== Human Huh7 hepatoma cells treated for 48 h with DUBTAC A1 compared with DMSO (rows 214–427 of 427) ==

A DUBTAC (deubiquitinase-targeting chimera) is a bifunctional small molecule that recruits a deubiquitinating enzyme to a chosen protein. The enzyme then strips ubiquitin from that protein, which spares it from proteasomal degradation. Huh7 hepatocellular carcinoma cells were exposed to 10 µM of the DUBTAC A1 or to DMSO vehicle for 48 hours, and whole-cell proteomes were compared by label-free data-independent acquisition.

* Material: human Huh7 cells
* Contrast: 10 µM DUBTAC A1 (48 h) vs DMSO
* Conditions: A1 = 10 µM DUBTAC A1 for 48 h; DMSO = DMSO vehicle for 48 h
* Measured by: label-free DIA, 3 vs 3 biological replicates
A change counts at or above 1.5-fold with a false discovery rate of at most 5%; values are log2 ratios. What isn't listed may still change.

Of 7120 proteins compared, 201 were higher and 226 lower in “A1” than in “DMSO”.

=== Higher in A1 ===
Flavin reductase (NADPH) (BLVRB): +0.8, 3/3 agree; 5-aminolevulinate synthase, non-specific, mitochondrial (ALAS1): +0.8, 3/3 agree; 6-phosphogluconolactonase (PGLS): +0.8, 3/3 agree; Annexin A1 (ANXA1): +0.7, 3/3 agree; STARD3 N-terminal-like protein (STARD3NL): +0.7, 3/3 agree; Amino acid transporter heavy chain SLC3A2 (SLC3A2): +0.7, 3/3 agree; TLC domain-containing protein 1 (TLCD1): +0.7, 3/3 agree; Reticulophagy regulator 3 (RETREG3): +0.7, 3/3 agree; Vesicle-associated membrane protein 2 (VAMP2): +0.7, 3/3 agree; Alpha-mannosidase 2C1 (MAN2C1): +0.7, 3/3 agree; Putative RNA-binding protein 15B (RBM15B): +0.7, 3/3 agree; Cadherin-1 (CDH1): +0.7, 3/3 agree; Phospholipid scramblase 1 (PLSCR1): +0.7, 3/3 agree.
Isoamyl acetate-hydrolyzing esterase 1 homolog (IAH1): +0.7, 3/3 agree; Transmembrane protein 242 (TMEM242): +0.7, 3/3 agree; Kallikrein-6 (KLK6): +0.7, 3/3 agree; Ribonuclease P protein subunit p21 (RPP21): +0.7, 3/3 agree; E3 ubiquitin-protein ligase RNF139 (RNF139): +0.7, 3/3 agree; NADH-ubiquinone oxidoreductase chain 2 (MT-ND2): +0.7, 3/3 agree; Cytochrome P450 4F11 (CYP4F11): +0.7, 3/3 agree; Securin (PTTG1): +0.7, 3/3 agree; UAP56-interacting factor (FYTTD1): +0.7, 3/3 agree; Tensin-4 (TNS4): +0.7, 3/3 agree; Deoxyribonuclease-2-alpha (DNASE2): +0.7, 3/3 agree; Polypeptide N-acetylgalactosaminyltransferase 3 (GALNT3): +0.7, 3/3 agree; Ras and Rab interactor-like protein (RINL): +0.7, 3/3 agree.
Glutamate--cysteine ligase regulatory subunit (GCLM): +0.7, 3/3 agree; Coiled-coil domain-containing protein 137 (CCDC137): +0.7, 3/3 agree; Transmembrane prolyl 4-hydroxylase (P4HTM): +0.7, 3/3 agree; Keratin, type I cytoskeletal 20 (KRT20): +0.7, 3/3 agree; Protein S100-A11 (S100A11): +0.7, 3/3 agree; Solute carrier family 67 member A1 (SLC67A1): +0.7, 3/3 agree; WD repeat domain-containing protein 83 (WDR83): +0.7, 3/3 agree; Polyprenol dehydrogenase (DHRSX): +0.7, 3/3 agree; Cytochrome c oxidase subunit 7A2, mitochondrial (COX7A2): +0.7, 3/3 agree; SH2 domain-containing protein 4A (SH2D4A): +0.7, 3/3 agree; CD63 antigen (CD63): +0.7, 3/3 agree; Sodium-dependent phosphate transporter 2 (SLC20A2): +0.7, 3/3 agree; Large ribosomal subunit protein eL19 (RPL19): +0.7, 3/3 agree.
Protein disulfide isomerase CRELD1 (CRELD1): +0.7, 3/3 agree; Echinoderm microtubule-associated protein-like 2 (EML2): +0.7, 3/3 agree; Cytosolic 5'-nucleotidase 3A (NT5C3A): +0.7, 3/3 agree; AP-1 complex subunit mu-2 (AP1M2): +0.7, 3/3 agree; E3 ubiquitin-protein ligase RNF213 (RNF213): +0.7, 3/3 agree; Tight junction protein ZO-3 (TJP3): +0.7, 3/3 agree; Tissue alpha-L-fucosidase (FUCA1): +0.7, 3/3 agree; Cytochrome c oxidase subunit NDUFA4 (NDUFA4): +0.7, 3/3 agree; Glycine--tRNA ligase (GARS1): +0.7, 3/3 agree; Aldehyde dehydrogenase family 3 member A2 (ALDH3A2): +0.7, 3/3 agree; Beta-hexosaminidase subunit alpha (HEXA): +0.7, 3/3 agree; Ribosome biogenesis protein NOP53 (NOP53): +0.7, 3/3 agree; Large ribosomal subunit protein mL51 (MRPL51): +0.7, 3/3 agree.
Ectonucleoside triphosphate diphosphohydrolase 6 (ENTPD6): +0.7, 3/3 agree; Claudin-4 (CLDN4): +0.7, 3/3 agree; Large neutral amino acids transporter small subunit 1 (SLC7A5): +0.7, 3/3 agree; Thiosulfate:glutathione sulfurtransferase (TSTD1): +0.6, 3/3 agree; STEAP1 protein (STEAP1): +0.6, 3/3 agree; RNA-binding motif protein, X-linked 2 (RBMX2): +0.6, 3/3 agree; Isocitrate dehydrogenase [NADP] cytoplasmic (IDH1): +0.6, 3/3 agree; Phosphatidylinositol 4-phosphate 5-kinase type-1 alpha (PIP5K1A): +0.6, 3/3 agree; Omega-amidase NIT2 (NIT2): +0.6, 3/3 agree; Transmembrane protein 87B (TMEM87B): +0.6, 3/3 agree; D-3-phosphoglycerate dehydrogenase (PHGDH): +0.6, 3/3 agree; Cytochrome c oxidase assembly protein COX20, mitochondrial (COX20): +0.6, 3/3 agree; TOM1-like protein 2 (TOM1L2): +0.6, 3/3 agree.
Peptidyl-prolyl cis-trans isomerase C (PPIC): +0.6, 3/3 agree; Solute carrier family 35 member F6 (SLC35F6): +0.6, 3/3 agree; Sterol regulatory element-binding protein 1 (SREBF1): +0.6, 3/3 agree; Catechol O-methyltransferase (COMT): +0.6, 3/3 agree; Huntingtin (HTT): +0.6, 3/3 agree; Mitochondrial outer membrane protein SLC25A46 (SLC25A46): +0.6, 3/3 agree; Large ribosomal subunit protein eL14 (RPL14): +0.6, 3/3 agree; Ribonuclease P protein subunit p25-like protein (RPP25L): +0.6, 3/3 agree; Thioredoxin-related transmembrane protein 2 (TMX2): +0.6, 3/3 agree; Retinitis pigmentosa 9 protein (RP9): +0.6, 3/3 agree; RNA-binding protein 47 (RBM47): +0.6, 3/3 agree; Protein C1orf43 (C1orf43): +0.6, 3/3 agree; Urokinase plasminogen activator surface receptor (PLAUR): +0.6, 3/3 agree.
Poliovirus receptor (PVR): +0.6, 3/3 agree; E3 ubiquitin-protein ligase TRIM21 (TRIM21): +0.6, 3/3 agree; Solute carrier organic anion transporter family member 4A1 (SLCO4A1): +0.6, 3/3 agree; Periplakin (PPL): +0.6, 3/3 agree; Pleckstrin homology-like domain family A member 2 (PHLDA2): +0.6, 3/3 agree; High affinity copper uptake protein 1 (SLC31A1): +0.6, 3/3 agree; Serine/threonine-protein kinase MRCK alpha (CDC42BPA): +0.6, 3/3 agree; HCLS1-associated protein X-1 (HAX1): +0.6, 3/3 agree; ATP-dependent (S)-NAD(P)H-hydrate dehydratase (NAXD): +0.6, 3/3 agree; Glutamate--cysteine ligase catalytic subunit (GCLC): +0.6, 3/3 agree; Teneurin-1 (TENM1): +0.6, 3/3 agree; Male-enhanced antigen 1 (MEA1): +0.6, 3/3 agree; Sulfide:quinone oxidoreductase, mitochondrial (SQOR): +0.6, 3/3 agree.
Golgin subfamily A member 1 (GOLGA1): +0.6, 3/3 agree; Nicotinamide phosphoribosyltransferase (NAMPT): +0.6, 3/3 agree; Tumor necrosis factor receptor superfamily member 10B (TNFRSF10B): +0.6, 3/3 agree; Autophagy-related protein 101 (ATG101): +0.6, 3/3 agree.

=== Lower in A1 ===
AP-4 complex subunit epsilon-1 (AP4E1): -0.8, 3/3 agree; Transmembrane protein 65 (TMEM65): -0.8, 3/3 agree; Stathmin (STMN1): -0.8, 3/3 agree; Keratin, type II cytoskeletal 7 (KRT7): -0.8, 3/3 agree; Telomerase-binding protein EST1A (SMG6): -0.8, 3/3 agree; Caveolae-associated protein 3 (CAVIN3): -0.8, 3/3 agree; Metalloproteinase inhibitor 1 (TIMP1): -0.8, 3/3 agree; Neuronal-specific septin-3 (SEPTIN3): -0.8, 3/3 agree; NADH-cytochrome b5 reductase 2 (CYB5R2): -0.8, 3/3 agree; Histone-lysine N-methyltransferase SETMAR (SETMAR): -0.8, 3/3 agree; Rap1 GTPase-activating protein 2 (RAP1GAP2): -0.8, 3/3 agree; Filamin-C (FLNC): -0.8, 3/3 agree; Fibroblast growth factor receptor 4 (FGFR4): -0.8, 3/3 agree; WD repeat-containing protein 47 (WDR47): -0.8, 3/3 agree; BAR/IMD domain-containing adapter protein 2 (BAIAP2): -0.8, 3/3 agree; Histone H1.10 (H1-10): -0.8, 3/3 agree; Metalloproteinase inhibitor 2 (TIMP2): -0.8, 3/3 agree; Molybdopterin synthase catalytic subunit (MOCS2): -0.8, 3/3 agree; Sodium bicarbonate cotransporter 3 (SLC4A7): -0.8, 3/3 agree; Palladin (PALLD): -0.8, 3/3 agree.
m7GpppN-mRNA hydrolase (DCP2): -0.8, 3/3 agree; SWI/SNF-related matrix-associated actin-dependent regulator of chromatin subfamily D member 3 (SMARCD3): -0.8, 3/3 agree; Spindle and kinetochore-associated protein 2 (SKA2): -0.8, 3/3 agree; Nurim (NRM): -0.8, 3/3 agree; P2X purinoceptor 4 (P2RX4): -0.8, 3/3 agree; Chromosome transmission fidelity protein 18 homolog (CHTF18): -0.8, 3/3 agree; Transcription factor SOX-9 (SOX9): -0.7, 3/3 agree; Caspase activity and apoptosis inhibitor 1 (CAAP1): -0.7, 3/3 agree; Sperm-associated antigen 17 (SPAG17): -0.7, 3/3 agree; Mapk-regulated corepressor-interacting protein 1 (MCRIP1): -0.7, 3/3 agree; Paralemmin-1 (PALM): -0.7, 3/3 agree; Membrane-associated guanylate kinase, WW and PDZ domain-containing protein 1 (MAGI1): -0.7, 3/3 agree; Fanconi anemia group I protein (FANCI): -0.7, 3/3 agree; DNA primase large subunit (PRIM2): -0.7, 3/3 agree; Hepatoma-derived growth factor (HDGF): -0.7, 3/3 agree; Phosphomannomutase 1 (PMM1): -0.7, 3/3 agree; Serine/threonine-protein kinase 4 (STK4): -0.7, 3/3 agree; Kinesin-associated protein 3 (KIFAP3): -0.7, 3/3 agree; Fatty acid-binding protein 5 (FABP5): -0.7, 3/3 agree; UDP-N-acetylhexosamine pyrophosphorylase-like protein 1 (UAP1L1): -0.7, 3/3 agree.
Pleckstrin homology-like domain family B member 2 (PHLDB2): -0.7, 3/3 agree; Cysteine and glycine-rich protein 2 (CSRP2): -0.7, 3/3 agree; Coiled-coil domain-containing protein 50 (CCDC50): -0.7, 3/3 agree; Laminin subunit beta-1 (LAMB1): -0.7, 3/3 agree; Inosine-5'-monophosphate dehydrogenase 1 (IMPDH1): -0.7, 3/3 agree; SPATS2-like protein (SPATS2L): -0.7, 3/3 agree; Cyclin-dependent kinase inhibitor 1C (CDKN1C): -0.7, 3/3 agree; Endonuclease G, mitochondrial (ENDOG): -0.7, 3/3 agree; Synaptotagmin-7 (SYT7): -0.7, 3/3 agree; Tudor and KH domain-containing protein (TDRKH): -0.7, 3/3 agree; AT-rich interactive domain-containing protein 1A (ARID1A): -0.7, 3/3 agree; RNA-binding protein FXR1 (FXR1): -0.7, 3/3 agree; Homer protein homolog 3 (HOMER3): -0.7, 3/3 agree; Dihydropyrimidinase-related protein 2 (DPYSL2): -0.7, 3/3 agree; Guanine nucleotide-binding protein subunit beta-like protein 1 (GNB1L): -0.7, 3/3 agree; DNA polymerase alpha subunit B (POLA2): -0.7, 3/3 agree; DNA repair protein RAD50 (RAD50): -0.7, 3/3 agree; Tyrosine-protein kinase receptor UFO (AXL): -0.7, 3/3 agree; Leucine-rich repeat-containing protein 40 (LRRC40): -0.7, 3/3 agree; TERF1-interacting nuclear factor 2 (TINF2): -0.7, 3/3 agree.
Glutathione-specific gamma-glutamylcyclotransferase 2 (CHAC2): -0.7, 3/3 agree; Putative ATP-dependent DNA helicase DDX12 (DDX12P): -0.7, 3/3 agree; Secernin-2 (SCRN2): -0.7, 3/3 agree; Rab GTPase-binding effector protein 2 (RABEP2): -0.7, 3/3 agree; Triokinase/FMN cyclase (TKFC): -0.7, 3/3 agree; Nuclear factor 1 X-type (NFIX): -0.7, 3/3 agree; Protein cereblon (CRBN): -0.7, 3/3 agree; Transcriptional enhancer factor TEF-1 (TEAD1): -0.7, 3/3 agree; Eukaryotic translation initiation factor 4H (EIF4H): -0.7, 3/3 agree; Phostensin (PPP1R18): -0.7, 3/3 agree; Protein phosphatase 1D (PPM1D): -0.7, 3/3 agree; ATP-dependent DNA helicase Q4 (RECQL4): -0.7, 3/3 agree; Zinc finger and BTB domain-containing protein 10 (ZBTB10): -0.7, 3/3 agree; Breast cancer type 1 susceptibility protein (BRCA1): -0.7, 3/3 agree; Creatine kinase B-type (CKB): -0.7, 3/3 agree; Centrosomal protein of 131 kDa (CEP131): -0.7, 3/3 agree; Nuclear factor of activated T-cells, cytoplasmic 1 (NFATC1): -0.7, 3/3 agree; Alkyldihydroxyacetonephosphate synthase, peroxisomal (AGPS): -0.6, 3/3 agree; Nebulette (NEBL): -0.6, 3/3 agree; MSL complex subunit 3 (MSL3): -0.6, 3/3 agree.
Golgi-associated plant pathogenesis-related protein 1 (GLIPR2): -0.6, 3/3 agree; Zinc finger CCHC domain-containing protein 17 (ZCCHC17): -0.6, 3/3 agree; Retinoblastoma-associated protein (RB1): -0.6, 3/3 agree; 2-hydroxyacyl-CoA lyase 1 (HACL1): -0.6, 3/3 agree; 5'-3' exoribonuclease 1 (XRN1): -0.6, 3/3 agree; Runt-related transcription factor 3 (RUNX3): -0.6, 3/3 agree; Zinc finger protein 385A (ZNF385A): -0.6, 3/3 agree; Ankyrin repeat domain-containing protein 50 (ANKRD50): -0.6, 3/3 agree; Katanin p80 WD40 repeat-containing subunit B1 (KATNB1): -0.6, 3/3 agree; Serpin B7 (SERPINB7): -0.6, 3/3 agree; Probable JmjC domain-containing histone demethylation protein 2C (JMJD1C): -0.6, 3/3 agree; G protein-regulated inducer of neurite outgrowth 1 (GPRIN1): -0.6, 3/3 agree; V-type immunoglobulin domain-containing suppressor of T-cell activation (VSIR): -0.6, 3/3 agree; Protein PAXX (PAXX): -0.6, 3/3 agree; A-kinase anchor protein 12 (AKAP12): -0.6, 3/3 agree; Neural cell adhesion molecule L1 (L1CAM): -0.6, 3/3 agree; Tumor necrosis factor receptor superfamily member 16 (NGFR): -0.6, 3/3 agree; Mitochondrial glutathione transporter SLC25A40 (SLC25A40): -0.6, 3/3 agree; Ras GTPase-activating protein 2 (RASA2): -0.6, 3/3 agree; Carbonic anhydrase 2 (CA2): -0.6, 3/3 agree.
Rab GTPase-binding effector protein 1 (RABEP1): -0.6, 3/3 agree; CLIP-associating protein 2 (CLASP2): -0.6, 3/3 agree; Ubiquitin-conjugating enzyme E2 E2 (UBE2E2): -0.6, 3/3 agree; Ras-related C3 botulinum toxin substrate 2 (RAC2): -0.6, 3/3 agree; PDZ and LIM domain protein 3 (PDLIM3): -0.6, 3/3 agree; 55 kDa erythrocyte membrane protein (MPP1): -0.6, 3/3 agree; Acetoacetyl-CoA synthetase (AACS): -0.6, 3/3 agree; Zinc finger FYVE domain-containing protein 21 (ZFYVE21): -0.6, 3/3 agree; WD repeat-containing protein 41 (WDR41): -0.6, 3/3 agree; Annexin A6 (ANXA6): -0.6, 3/3 agree; Dual specificity protein phosphatase 9 (DUSP9): -0.6, 3/3 agree; E3 SUMO-protein ligase ZNF451 (ZNF451): -0.6, 3/3 agree; Cyclin-dependent kinase 6 (CDK6): -0.6, 3/3 agree; Branched-chain alpha-ketoacid dehydrogenase kinase (BCKDK): -0.6, 3/3 agree; Glycerol kinase (GK): -0.6, 2/2 agree; Vitamin K epoxide reductase complex subunit 1 (VKORC1): -0.6, 3/3 agree; Prolyl 3-hydroxylase 3 (P3H3): -0.6, 3/3 agree; Liprin-alpha-3 (PPFIA3): -0.6, 3/3 agree; Matrix-remodeling-associated protein 7 (MXRA7): -0.6, 3/3 agree.